## GBE1 (1,4-alpha-glucan branching enzyme) in Oryctolagus cuniculus

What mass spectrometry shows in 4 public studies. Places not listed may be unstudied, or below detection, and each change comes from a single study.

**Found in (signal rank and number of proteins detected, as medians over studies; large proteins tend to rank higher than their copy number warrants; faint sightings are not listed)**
* liver [#180 of 800 (3 studies, 160 to 280)]
* liver (Oryctolagus cuniculus with Rabbit haemorrhagic disease virus) [#280 of 1200 (1 study)]
* heart left ventricle [#640 of 4300 (1 study)]